== GD3 d36:1 ==

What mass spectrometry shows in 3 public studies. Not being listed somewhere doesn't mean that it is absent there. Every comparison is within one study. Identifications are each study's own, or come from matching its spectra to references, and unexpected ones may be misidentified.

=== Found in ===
brain (Mus musculus)  1 study
cortex (Mus musculus)  1 study

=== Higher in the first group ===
post-mortem human frontal cortex tissue | Alzheimer's disease vs control without dementia | 2.2× (n=8)